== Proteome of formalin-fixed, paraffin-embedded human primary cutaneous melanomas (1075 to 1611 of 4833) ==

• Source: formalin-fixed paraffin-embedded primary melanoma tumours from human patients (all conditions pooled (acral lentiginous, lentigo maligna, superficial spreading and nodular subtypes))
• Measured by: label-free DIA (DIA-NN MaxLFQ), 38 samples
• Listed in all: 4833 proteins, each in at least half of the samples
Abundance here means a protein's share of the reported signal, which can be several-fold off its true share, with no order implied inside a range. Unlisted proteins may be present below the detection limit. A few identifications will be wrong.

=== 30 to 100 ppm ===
• AARS1 Alanine--tRNA ligase, cytoplasmic
• ACADM Medium-chain specific acyl-CoA dehydrogenase, mitochondrial
• ACIN1 Apoptotic chromatin condensation inducer in the nucleus
• ACOT13 Acyl-coenzyme A thioesterase 13
• ACOT7 Cytosolic acyl coenzyme A thioester hydrolase
• ACP5 Tartrate-resistant acid phosphatase type 5
• ADD1 Alpha-adducin
• ADH5 Alcohol dehydrogenase class-3
• ADK Adenosine kinase
• AGA N(4)-(beta-N-acetylglucosaminyl)-L-asparaginase
• AGRN Agrin
• AHCYL1 S-adenosylhomocysteine hydrolase-like protein 1
• AHNAK2 Protein AHNAK2
• AHSA1 Activator of 90 kDa heat shock protein ATPase homolog 1
• AIFM1 Apoptosis-inducing factor 1, mitochondrial
• AIP AH receptor-interacting protein
• AKR7A2 Aflatoxin B1 aldehyde reductase member 2
• ALDH16A1 Aldehyde dehydrogenase family 16 member A1
• ALDH3A1 Aldehyde dehydrogenase, dimeric NADP-preferring
• ALOX15B Polyunsaturated fatty acid lipoxygenase ALOX15B
• ANP32E Acidic leucine-rich nuclear phosphoprotein 32 family member E
• ANPEP Aminopeptidase N
• ANXA8L1 Annexin A8-like protein 1
• AP1B1 AP-1 complex subunit beta-1
• AP2A2 AP-2 complex subunit alpha-2
• APEH Acylamino-acid-releasing enzyme
• API5 Apoptosis inhibitor 5
• APOB Apolipoprotein B-100
• APOC3 Apolipoprotein C-III
• APOL2 Apolipoprotein L2
• ARCN1 Coatomer subunit delta
• ARHGAP1 Rho GTPase-activating protein 1
• ASPH Aspartyl/asparaginyl beta-hydroxylase
• ASPN Asporin
• ASS1 Argininosuccinate synthase
• ATP1B1 Sodium/potassium-transporting ATPase subunit beta-1
• ATP1B3 Sodium/potassium-transporting ATPase subunit beta-3
• ATP6V0D1 V-type proton ATPase subunit d 1
• ATP6V1D V-type proton ATPase subunit D
• ATP6V1H V-type proton ATPase subunit H
• BCLAF1 Bcl-2-associated transcription factor 1
• BDH2 Dehydrogenase/reductase SDR family member 6
• BLOC1S2 Biogenesis of lysosome-related organelles complex 1 subunit 2
• BOLA2 BolA-like protein 2
• BSG Basigin
• BTF3 Transcription factor BTF3
• BTF3L4 Transcription factor BTF3 homolog 4
• BZW1 eIF5-mimic protein 2
• CAB39 Calcium-binding protein 39
• CACYBP Calcyclin-binding protein
• CAMK2D Calcium/calmodulin-dependent protein kinase type II subunit delta
• CAMP Cathelicidin antimicrobial peptide
• CAND1 Cullin-associated NEDD8-dissociated protein 1
• CAP2 Adenylyl cyclase-associated protein 2
• CASP1 Caspase-1
• CCAR2 Cell cycle and apoptosis regulator protein 2
• CCDC124 Coiled-coil domain-containing protein 124
• CCT5 T-complex protein 1 subunit epsilon
• CD14 Monocyte differentiation antigen CD14
• CD163 Scavenger receptor cysteine-rich type 1 protein M130
• CD248 Endosialin
• CD2BP2 CD2 antigen cytoplasmic tail-binding protein 2
• CD34 Hematopoietic progenitor cell antigen CD34
• CD47 Leukocyte surface antigen CD47
• CD74 HLA class II histocompatibility antigen gamma chain
• CES1 Liver carboxylesterase 1
• CFHR1 Complement factor H-related protein 1
• CFHR5 Complement factor H-related protein 5
• CFI Complement factor I
• CHMP2A Charged multivesicular body protein 2a
• CHMP4B Charged multivesicular body protein 4b
• CHTOP Chromatin target of PRMT1 protein
• CILP Cartilage intermediate layer protein 1
• CISD2 CDGSH iron-sulfur domain-containing protein 2
• CKMT2 Creatine kinase S-type, mitochondrial
• CLIC4 Chloride intracellular channel protein 4
• CMPK1 UMP-CMP kinase
• CNBP CCHC-type zinc finger nucleic acid binding protein
• CNN2 Calponin-2
• CNP 2',3'-cyclic-nucleotide 3'-phosphodiesterase
• CNPY2 Protein canopy homolog 2
• COL12A1 Collagen alpha-1(XII) chain
• COL15A1 Collagen alpha-1(XV) chain
• COL5A1 Collagen alpha-1(V) chain
• COMP Cartilage oligomeric matrix protein
• COPA Coatomer subunit alpha
• COPB1 Coatomer subunit beta
• COPG1 Coatomer subunit gamma-1
• COPS4 COP9 signalosome complex subunit 4
• COX7A2 Cytochrome c oxidase subunit 7A2, mitochondrial
• CPSF6 Cleavage and polyadenylation specificity factor subunit 6
• CRABP1 Cellular retinoic acid-binding protein 1
• CRAT Carnitine O-acetyltransferase
• CREG1 Protein CREG1
• CRIP2 Cysteine-rich protein 2
• CRK Adapter molecule crk
• CSE1L Exportin-2
• CSNK2A1 Casein kinase II subunit alpha
• CTBP1 C-terminal-binding protein 1
• CTBP2 C-terminal-binding protein 2
• CTHRC1 Collagen triple helix repeat-containing protein 1
• CTNNA1 Catenin alpha-1
• CTNNB1 Catenin beta-1
• CTSA Lysosomal protective protein
• CTSL Procathepsin L
• CTSS Cathepsin S
• CUTA Protein CutA
• CXCL12 Stromal cell-derived factor 1
• CYC1 Cytochrome c1, heme protein, mitochondrial
• CYFIP2 Cytoplasmic FMR1-interacting protein 2
• CYRIB CYFIP-related Rac1 interactor B
• CZIB CXXC motif containing zinc binding protein
• DBN1 Drebrin
• DBNL Drebrin-like protein
• DCTN1 Dynactin subunit 1
• DCTN2 Dynactin subunit 2
• DCTN3 Dynactin subunit 3
• DDAH1 N(G),N(G)-dimethylarginine dimethylaminohydrolase 1
• DDB1 DNA damage-binding protein 1
• DDI2 Protein DDI1 homolog 2
• DDRGK1 DDRGK domain-containing protein 1
• DDX1 ATP-dependent RNA helicase DDX1
• DDX6 Probable ATP-dependent RNA helicase DDX6
• DEK Protein DEK
• DERA Deoxyribose-phosphate aldolase
• DHCR24 Delta(24)-sterol reductase
• DLAT Dihydrolipoyllysine-residue acetyltransferase component of pyruvate dehydrogenase complex, mitochondrial
• DNAJB1 DnaJ homolog subfamily B member 1
• DNAJC8 DnaJ homolog subfamily C member 8
• DNASE2 Deoxyribonuclease-2-alpha
• DPP3 Dipeptidyl peptidase 3
• DRAP1 Dr1-associated corepressor
• DTD1 D-aminoacyl-tRNA deacylase 1
• DTYMK Thymidylate kinase
• DUSP3 Dual specificity protein phosphatase 3
• DYNC1I2 Cytoplasmic dynein 1 intermediate chain 2
• EBP 3-beta-hydroxysteroid-Delta(8),Delta(7)-isomerase
• ECHS1 Enoyl-CoA hydratase, mitochondrial
• ECI1 Enoyl-CoA delta isomerase 1, mitochondrial
• EEF1E1 Eukaryotic translation elongation factor 1 epsilon-1
• EFTUD2 116 kDa U5 small nuclear ribonucleoprotein component
• EHD1 EH domain-containing protein 1
• EIF1AY Eukaryotic translation initiation factor 1A, Y-chromosomal
• EIF2S2 Eukaryotic translation initiation factor 2 subunit 2
• EIF3A Eukaryotic translation initiation factor 3 subunit A
• EIF3B Eukaryotic translation initiation factor 3 subunit B
• EIF3D Eukaryotic translation initiation factor 3 subunit D
• EIF3E Eukaryotic translation initiation factor 3 subunit E
• EIF3F Eukaryotic translation initiation factor 3 subunit F
• EIF3G Eukaryotic translation initiation factor 3 subunit G
• EIF3I Eukaryotic translation initiation factor 3 subunit I
• EIF3K Eukaryotic translation initiation factor 3 subunit K
• EIF4E Eukaryotic translation initiation factor 4E
• EIF4G1 Eukaryotic translation initiation factor 4 gamma 1
• EIF5 Eukaryotic translation initiation factor 5
• ELOB Elongin-B
• EML2 Echinoderm microtubule-associated protein-like 2
• ENO2 Gamma-enolase
• ENTPD1 Ectonucleoside triphosphate diphosphohydrolase 1
• EPB41 Protein 4.1
• EPDR1 Mammalian ependymin-related protein 1
• EPRS1 Bifunctional glutamate/proline--tRNA ligase
• ERAP1 Endoplasmic reticulum aminopeptidase 1
• ERLIN2 Erlin-2
• ESYT1 Extended synaptotagmin-1
• ETF1 Eukaryotic peptide chain release factor subunit 1
• ETFA Electron transfer flavoprotein subunit alpha, mitochondrial
• FADS2 Acyl-CoA 6-desaturase
• FBP1 Fructose-1,6-bisphosphatase 1
• FH Fumarate hydratase, mitochondrial
• FIS1 Mitochondrial fission 1 protein
• FKBP10 Peptidyl-prolyl cis-trans isomerase FKBP10
• FKBP2 Peptidyl-prolyl cis-trans isomerase FKBP2
• FKBP9 Peptidyl-prolyl cis-trans isomerase FKBP9
• FLOT2 Flotillin-2
• FMOD Fibromodulin
• FN3KRP Ketosamine-3-kinase
• FOLR2 Folate receptor beta
• FUBP3 Far upstream element-binding protein 3
• FUCA1 Tissue alpha-L-fucosidase
• FXR2 RNA-binding protein FXR2
• GAA Lysosomal alpha-glucosidase
• GABARAPL2 Gamma-aminobutyric acid receptor-associated protein-like 2
• GALK1 Galactokinase
• GALM Galactose mutarotase
• GARS1 Glycine--tRNA ligase
• GART Trifunctional purine biosynthetic protein adenosine-3
• GATD3 Glutamine amidotransferase-like class 1 domain-containing protein 3, mitochondrial
• GC Vitamin D-binding protein
• GET3 ATPase GET3
• GGCT Gamma-glutamylcyclotransferase
• GIMAP1 GTPase IMAP family member 1
• GIMAP4 GTPase IMAP family member 4
• GLIPR2 Golgi-associated plant pathogenesis-related protein 1
• GLRX Glutaredoxin-1
• GMPPB Mannose-1-phosphate guanylyltransferase catalytic subunit beta
• GMPS GMP synthase [glutamine-hydrolyzing]
• GNAQ Guanine nucleotide-binding protein G(q) subunit alpha
• GNAS Guanine nucleotide-binding protein G(s) subunit alpha isoforms short
• GNPDA1 Glucosamine-6-phosphate deaminase 1
• GOLGA2 Golgin subfamily A member 2
• GPD1L Glycerol-3-phosphate dehydrogenase 1-like protein
• GPX4 Phospholipid hydroperoxide glutathione peroxidase GPX4
• GRPEL1 GrpE protein homolog 1, mitochondrial
• GSDMA Gasdermin-A
• GSTM1 Glutathione S-transferase Mu 1
• GTF2I General transcription factor II-I
• GYG1 Glycogenin-1
• HADH Hydroxyacyl-coenzyme A dehydrogenase, mitochondrial
• HBG2 Hemoglobin subunit gamma-2
• HCFC1 Host cell factor 1
• HDAC1 Histone deacetylase 1
• HDLBP Vigilin
• HEBP2 Heme-binding protein 2
• HIBADH 3-hydroxyisobutyrate dehydrogenase, mitochondrial
• HK3 Hexokinase-3
• HLA-DPA1 HLA class II histocompatibility antigen, DP alpha 1 chain
• HMGB3 High mobility group protein B3
• HMGCS1 Hydroxymethylglutaryl-CoA synthase, cytoplasmic
• HMGN4 High mobility group nucleosome-binding domain-containing protein 4
• HNRNPUL1 Heterogeneous nuclear ribonucleoprotein U-like protein 1
• HSD17B8 (3R)-3-hydroxyacyl-CoA dehydrogenase
• HSPH1 Heat shock protein 105 kDa
• HYI Putative hydroxypyruvate isomerase
• HYOU1 Hypoxia up-regulated protein 1
• IAH1 Isoamyl acetate-hydrolyzing esterase 1 homolog
• IARS1 Isoleucine--tRNA ligase, cytoplasmic
• IDH3A Isocitrate dehydrogenase [NAD] subunit alpha, mitochondrial
• IGHV3-30/IGHV3-30-5 Immunoglobulin heavy variable 3-30
• IGHV4-4 Immunoglobulin heavy variable 4-4
• IGKV1-5 Immunoglobulin kappa variable 1-5
• IGKV2D-24/IGKV2-24 Probable non-functional immunoglobulin kappa variable 2D-24
• IGLV7-46 Immunoglobulin lambda variable 7-46
• IL4I1 L-amino-acid oxidase
• IMMT MICOS complex subunit MIC60
• IMPA1 Inositol monophosphatase 1
• IRF3 Interferon regulatory factor 3
• ISOC1 Isochorismatase domain-containing protein 1
• ITGB1 Integrin beta-1
• ITPA Inosine triphosphate pyrophosphatase
• JPT2 Jupiter microtubule associated homolog 2
• KARS1 Lysine--tRNA ligase
• KGD4 Alpha-ketoglutarate dehydrogenase component 4
• KLK10 Kallikrein-10
• KPLCE Protein KPLCE
• KRT18 Keratin, type I cytoskeletal 18
• KRT4 Keratin, type II cytoskeletal 4
• KRT77 Keratin, type II cytoskeletal 1b
• KRT80 Keratin, type II cytoskeletal 80
• LAMB2 Laminin subunit beta-2
• LAMC1 Laminin subunit gamma-1
• LAMTOR1 Ragulator complex protein LAMTOR1
• LANCL1 Glutathione S-transferase LANCL1
• LARS1 Leucine--tRNA ligase, cytoplasmic
• LCN2 Neutrophil gelatinase-associated lipocalin
• LIMS1 LIM and senescent cell antigen-like-containing domain protein 1
• LMAN2 Vesicular integral-membrane protein VIP36
• LRP1 Prolow-density lipoprotein receptor-related protein 1
• LRPPRC Leucine-rich PPR motif-containing protein, mitochondrial
• LRRC47 Leucine-rich repeat-containing protein 47
• LRRC59 Leucine-rich repeat-containing protein 59
• LSM2 U6 snRNA-associated Sm-like protein LSm2
• LSM4 U6 snRNA-associated Sm-like protein LSm4
• LSM7 U6 snRNA-associated Sm-like protein LSm7
• LSM8 U6 snRNA-associated Sm-like protein LSm8
• LUC7L2 Putative RNA-binding protein Luc7-like 2
• LYPD3 Ly6/PLAUR domain-containing protein 3
• M6PR Cation-dependent mannose-6-phosphate receptor
• MAGT1 Dolichyl-diphosphooligosaccharide--protein glycosyltransferase subunit MAGT1
• MAP1LC3A Microtubule-associated protein 1 light chain 3 alpha
• MAPK13 Mitogen-activated protein kinase 13
• MARCKSL1 MARCKS-related protein
• MAT2B Methionine adenosyltransferase 2 subunit beta
• MBNL1 Muscleblind-like protein 1
• MCAM Cell surface glycoprotein MUC18
• MCTS1 Malignant T-cell-amplified sequence 1
• ME1 NADP-dependent malic enzyme
• MESD LRP chaperone MESD
• MFAP5 Microfibrillar-associated protein 5
• MGST1 Microsomal glutathione S-transferase 1
• MLEC Malectin
• MOGS Mannosyl-oligosaccharide glucosidase
• MPST 3-mercaptopyruvate sulfurtransferase
• MTDH Protein LYRIC
• MVD Diphosphomevalonate decarboxylase
• MYG1 MYG1 exonuclease
• MYH11 Myosin-11
• MYOF Myoferlin
• NAGA Alpha-N-acetylgalactosaminidase
• NAP1L1 Nucleosome assembly protein 1-like 1
• NAP1L4 Nucleosome assembly protein 1-like 4
• NAPA Alpha-soluble NSF attachment protein
• NAPRT Nicotinate phosphoribosyltransferase
• NASP Nuclear autoantigenic sperm protein
• NAXE NAD(P)H-hydrate epimerase
• NCSTN Nicastrin
• NDRG2 Protein NDRG2
• NDUFA2 NADH dehydrogenase [ubiquinone] 1 alpha subcomplex subunit 2
• NDUFA4 Cytochrome c oxidase subunit NDUFA4
• NDUFA8 NADH dehydrogenase [ubiquinone] 1 alpha subcomplex subunit 8
• NDUFB10 NADH dehydrogenase [ubiquinone] 1 beta subcomplex subunit 10
• NDUFB11 NADH dehydrogenase [ubiquinone] 1 beta subcomplex subunit 11, mitochondrial
• NDUFB9 NADH dehydrogenase [ubiquinone] 1 beta subcomplex subunit 9
• NDUFC2 NADH dehydrogenase [ubiquinone] 1 subunit C2
• NDUFS1 NADH-ubiquinone oxidoreductase 75 kDa subunit, mitochondrial
• NDUFS2 NADH dehydrogenase [ubiquinone] iron-sulfur protein 2, mitochondrial
• NDUFS5 NADH dehydrogenase [ubiquinone] iron-sulfur protein 5
• NDUFS7 NADH dehydrogenase [ubiquinone] iron-sulfur protein 7, mitochondrial
• NDUFV1 NADH dehydrogenase [ubiquinone] flavoprotein 1, mitochondrial
• NDUFV2 NADH dehydrogenase [ubiquinone] flavoprotein 2, mitochondrial
• NEDD8 Ubiquitin-like protein NEDD8
• NES Nestin
• NHERF1 Na(+)/H(+) exchange regulatory cofactor NHE-RF1
• NIBAN2 Protein Niban 2
• NID1 Nidogen-1
• NIT1 Deaminated glutathione amidase
• NME3 Nucleoside diphosphate kinase 3
• NNMT Nicotinamide N-methyltransferase
• NNT NAD(P) transhydrogenase, mitochondrial
• NPC2 NPC intracellular cholesterol transporter 2
• NPEPPS Puromycin-sensitive aminopeptidase
• NRAS GTPase NRas
• NSF Vesicle-fusing ATPase
• NSUN2 RNA cytosine C(5)-methyltransferase NSUN2
• NUCB1 Nucleobindin-1
• NUDT3 Diphosphoinositol polyphosphate phosphohydrolase 1
• NUDT5 ADP-sugar pyrophosphatase
• NUMA1 Nuclear mitotic apparatus protein 1
• OSGEP tRNA N6-adenosine threonylcarbamoyltransferase
• OXSR1 Serine/threonine-protein kinase OSR1
• PAFAH1B2 Platelet-activating factor acetylhydrolase IB subunit alpha2
• PAFAH1B3 Platelet-activating factor acetylhydrolase IB subunit alpha1
• PAXX Protein PAXX
• PCOLCE Procollagen C-endopeptidase enhancer 1
• PCYOX1 Prenylcysteine oxidase 1
• PCYT1A Choline-phosphate cytidylyltransferase A
• PDCD10 Programmed cell death protein 10
• PDHA2 Pyruvate dehydrogenase E1 component subunit alpha, testis-specific form, mitochondrial
• PDLIM2 PDZ and LIM domain protein 2
• PDLIM5 PDZ and LIM domain protein 5
• PDXK Pyridoxal kinase
• PFDN1 Prefoldin subunit 1
• PFDN2 Prefoldin subunit 2
• PFDN6 Prefoldin subunit 6
• PFKM ATP-dependent 6-phosphofructokinase, muscle type
• PGAM5 Serine/threonine-protein phosphatase PGAM5, mitochondrial
• PGLYRP2 N-acetylmuramoyl-L-alanine amidase
• PGP Glycerol-3-phosphate phosphatase
• PHF5A PHD finger-like domain-containing protein 5A
• PHPT1 14 kDa phosphohistidine phosphatase
• PIN1 Peptidyl-prolyl cis-trans isomerase NIMA-interacting 1
• PIP4K2A Phosphatidylinositol 5-phosphate 4-kinase type-2 alpha
• PITHD1 PITH domain-containing protein 1
• PLA2G2A Phospholipase A2, membrane associated
• PLPBP Pyridoxal phosphate homeostasis protein
• PLS1 Plastin-1
• PMVK Phosphomevalonate kinase
• PNP Purine nucleoside phosphorylase
• POLR2K DNA-directed RNA polymerases I, II, and III subunit RPABC4
• POR NADPH--cytochrome P450 reductase
• POSTN Periostin
• PPA2 Inorganic pyrophosphatase 2, mitochondrial
• PPCS Phosphopantothenate--cysteine ligase
• PPIH Peptidyl-prolyl cis-trans isomerase H
• PPM1F Protein phosphatase 1F
• PPP1CA Serine/threonine-protein phosphatase PP1-alpha catalytic subunit
• PPP1R7 Protein phosphatase 1 regulatory subunit 7
• PPP3CA Protein phosphatase 3 catalytic subunit alpha
• PPT1 Palmitoyl-protein thioesterase 1
• PRAF2 PRA1 family protein 2
• PREP Prolyl endopeptidase
• PRKACB cAMP-dependent protein kinase catalytic subunit beta
• PRKACG cAMP-dependent protein kinase catalytic subunit gamma
• PRKAR1A cAMP-dependent protein kinase type I-alpha regulatory subunit
• PRMT1 Protein arginine N-methyltransferase 1
• PRPF19 Pre-mRNA-processing factor 19
• PRPF8 Pre-mRNA-processing-splicing factor 8
• PRPSAP1 Phosphoribosyl pyrophosphate synthase-associated protein 1
• PRRC1 Protein PRRC1
• PRXL2A Peroxiredoxin-like 2A
• PSIP1 PC4 and SFRS1-interacting protein
• PSMB10 Proteasome subunit beta type-10
• PSMC3 26S proteasome regulatory subunit 6A
• PSMD1 26S proteasome non-ATPase regulatory subunit 1
• PSMD13 26S proteasome non-ATPase regulatory subunit 13
• PSMD3 26S proteasome non-ATPase regulatory subunit 3
• PSMD4 26S proteasome non-ATPase regulatory subunit 4
• PSMD5 26S proteasome non-ATPase regulatory subunit 5
• PSMD8 26S proteasome non-ATPase regulatory subunit 8
• PSMD9 26S proteasome non-ATPase regulatory subunit 9
• PSME3 Proteasome activator complex subunit 3
• PTPA Serine/threonine-protein phosphatase 2A activator
• PTPN6 Tyrosine-protein phosphatase non-receptor type 6
• PTPRC Receptor-type tyrosine-protein phosphatase C
• PUF60 Poly(U)-binding-splicing factor PUF60
• PURB Transcriptional regulator protein Pur-beta
• PYCARD Apoptosis-associated speck-like protein containing a CARD
• PYGL Glycogen phosphorylase, liver form
• QARS1 Glutamine--tRNA ligase
• QKI KH domain-containing RNA-binding protein QKI
• RAB18 Ras-related protein Rab-18
• RAB27B Ras-related protein Rab-27B
• RAB35 Ras-related protein Rab-35
• RAB3D Ras-related protein Rab-3D
• RAB8B Ras-related protein Rab-8B
• RAP1B Ras-related protein Rap-1b
• RARS1 Arginine--tRNA ligase, cytoplasmic
• RBM25 RNA-binding protein 25
• RCC1 Regulator of chromosome condensation
• RCC2 Protein RCC2
• RCN1 Reticulocalbin-1
• RCN3 Reticulocalbin-3
• RECQL ATP-dependent DNA helicase Q1
• REEP5 Receptor expression-enhancing protein 5
• RENBP N-acylglucosamine 2-epimerase
• RETSAT All-trans-retinol 13,14-reductase
• RHOC Rho-related GTP-binding protein RhoC
• RNASE4 Ribonuclease 4
• RNASET2 Ribonuclease T2
• RNPEP Aminopeptidase B
• RNPS1 RNA-binding protein with serine-rich domain 1
• RO60 RNA-binding protein RO60
• RPA1 Replication protein A 70 kDa DNA-binding subunit
• RPA2 Replication protein A 32 kDa subunit
• RPL37A Large ribosomal subunit protein eL43
• RRAS Ras-related protein R-Ras
• RSU1 Ras suppressor protein 1
• RUVBL1 RuvB-like 1
• S100A13 Protein S100-A13
• S100A14 Protein S100-A14
• S100A16 Protein S100-A16
• S100B Protein S100-B
• SAFB Scaffold attachment factor B1
• SCAMP2 Secretory carrier-associated membrane protein 2
• SDC1 Syndecan-1
• SDHB Succinate dehydrogenase [ubiquinone] iron-sulfur subunit, mitochondrial
• SEC13 Protein SEC13 homolog
• SEC23A Protein transport protein Sec23A
• SEC23B Protein transport protein Sec23B
• SEC31A Protein transport protein Sec31A
• SEC61A1 Protein transport protein Sec61 subunit alpha isoform 1
• SELENOH Selenoprotein H
• SERBP1 SERPINE1 mRNA-binding protein 1
• SERPINB5 Serpin B5
• SERPINB9 Serpin B9
• SERPIND1 Heparin cofactor 2
• SERPINF1 Pigment epithelium-derived factor
• SERPINF2 Alpha-2-antiplasmin
• SF1 Splicing factor 1
• SF3A1 Splicing factor 3A subunit 1
• SF3B1 Splicing factor 3B subunit 1
• SF3B2 Splicing factor 3B subunit 2
• SF3B4 Splicing factor 3B subunit 4
• SF3B6 Splicing factor 3B subunit 6
• SGSH N-sulphoglucosamine sulphohydrolase
• SKP1 S-phase kinase-associated protein 1
• SLC25A1 Tricarboxylate transport protein, mitochondrial
• SLC25A11 Mitochondrial 2-oxoglutarate/malate carrier protein
• SLC25A12 Electrogenic aspartate/glutamate antiporter SLC25A12, mitochondrial
• SLC25A24 Mitochondrial adenyl nucleotide antiporter SLC25A24
• SLC25A4 ADP/ATP translocase 1
• SLC2A1 Solute carrier family 2, facilitated glucose transporter member 1
• SLC3A2 Amino acid transporter heavy chain SLC3A2
• SMAD2 Mothers against decapentaplegic homolog 2
• SMAP Small acidic protein
• SNRNP200 U5 small nuclear ribonucleoprotein 200 kDa helicase
• SNRNP40 U5 small nuclear ribonucleoprotein 40 kDa protein
• SNRPF Small nuclear ribonucleoprotein F
• SNX2 Sorting nexin-2
• SORD Sorbitol dehydrogenase
• SPCS3 Signal peptidase complex subunit 3
• SQOR Sulfide:quinone oxidoreductase, mitochondrial
• SRPRB Signal recognition particle receptor subunit beta
• SRRM2 Serine/arginine repetitive matrix protein 2
• SRRT Serrate RNA effector molecule homolog
• STOML2 Stomatin-like protein 2, mitochondrial
• STT3B Dolichyl-diphosphooligosaccharide--protein glycosyltransferase subunit STT3B
• STX12 Syntaxin-12
• STX8 Syntaxin-8
• SUCLG1 Succinate--CoA ligase [ADP/GDP-forming] subunit alpha, mitochondrial
• SUGT1 Protein SGT1 homolog
• SULT1A1 Sulfotransferase 1A1
• SUMF2 Inactive C-alpha-formylglycine-generating enzyme 2
• SUMO1 Small ubiquitin-related modifier 1
• SYNGR2 Synaptogyrin-2
• TACSTD2 Tumor-associated calcium signal transducer 2
• TAP1 Antigen peptide transporter 1
• TAP2 Antigen peptide transporter 2
• TARS1 Threonine--tRNA ligase 1, cytoplasmic
• TBC1D9B TBC1 domain family member 9B
• TFAM Transcription factor A, mitochondrial
• TFRC Transferrin receptor protein 1
• THBS1 Thrombospondin-1
• THRAP3 Thyroid hormone receptor-associated protein 3
• THUMPD1 THUMP domain-containing protein 1
• TIAL1 Nucleolysin TIAR
• TIMM13 Mitochondrial import inner membrane translocase subunit Tim13
• TINAGL1 Tubulointerstitial nephritis antigen-like
• TMED7 Transmembrane emp24 domain-containing protein 7
• TMEM33 Transmembrane protein 33
• TMOD3 Tropomodulin-3
• TNC Tenascin
• TOR1AIP1 Torsin-1A-interacting protein 1
• TPD52L2 Tumor protein D54
• TPPP3 Tubulin polymerization-promoting protein family member 3
• TRAPPC3 Trafficking protein particle complex subunit 3
• TRIM29 Tripartite motif-containing protein 29
• TST Thiosulfate sulfurtransferase
• TWF1 Twinfilin-1
• TWF2 Twinfilin-2
• UBA2 SUMO-activating enzyme subunit 2
• UBE2K Ubiquitin-conjugating enzyme E2 K
• UBE2M NEDD8-conjugating enzyme Ubc12
• UBLCP1 Ubiquitin-like domain-containing CTD phosphatase 1
• UBQLN4 Ubiquilin-4
• UFD1 Ubiquitin recognition factor in ER-associated degradation protein 1
• UGDH UDP-glucose 6-dehydrogenase
• UQCRH Cytochrome b-c1 complex subunit 6, mitochondrial
• UQCRQ Cytochrome b-c1 complex subunit 8
• UROD Uroporphyrinogen decarboxylase
• USO1 General vesicular transport factor p115
• VAPA Vesicle-associated membrane protein-associated protein A
• VDAC3 Non-selective voltage-gated ion channel VDAC3
• VPS26A Vacuolar protein sorting-associated protein 26A
• VPS29 Vacuolar protein sorting-associated protein 29
• VPS4B Vacuolar protein sorting-associated protein 4B
• VTA1 Vacuolar protein sorting-associated protein VTA1 homolog
• VWF von Willebrand factor
• WASF2 Actin-binding protein WASF2
• WDR77 Methylosome protein WDR77
• XPO1 Exportin-1
• XPO7 Exportin-7
• XRN2 5'-3' exoribonuclease 2
• YKT6 Synaptobrevin homolog YKT6
• ZNF207 BUB3-interacting and GLEBS motif-containing protein ZNF207
• ZNF706 Zinc finger protein 706
• ZYX Zyxin